Mycolicibacterium smegmatis Elongation factor Tu (tuf)

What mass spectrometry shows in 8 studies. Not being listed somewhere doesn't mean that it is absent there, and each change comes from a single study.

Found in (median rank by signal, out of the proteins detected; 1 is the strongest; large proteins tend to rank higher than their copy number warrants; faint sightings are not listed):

cultured cells  no. 5 of 2800 (7 studies, 3 to 76)

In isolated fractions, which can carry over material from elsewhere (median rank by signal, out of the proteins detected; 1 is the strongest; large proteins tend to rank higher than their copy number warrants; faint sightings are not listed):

cultured cells, soluble fraction  no. 2 of 1600 (1 study)
cultured cells, ribosomes  no. 250 of 3100 (1 study)

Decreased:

Mycolicibacterium smegmatis mc2155 altRP deletion mutant complemented with altRP in trans cultures vs Mycolicibacterium smegmatis mc2155 altRP operon deletion mutant cultures; altRP complement vs ΔaltRP mutant, both zinc-limited: 2.2-fold (n=3)